## Felis catus ALDOB (Fructose-bisphosphate aldolase)

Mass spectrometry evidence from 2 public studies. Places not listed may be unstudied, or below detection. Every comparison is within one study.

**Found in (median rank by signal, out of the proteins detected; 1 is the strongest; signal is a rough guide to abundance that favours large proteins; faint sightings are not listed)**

renal cortex | no. 20 of 2600 (1 study)
renal medulla | no. 89 of 2400 (1 study)
blood serum | no. 560 of 1600 (1 study)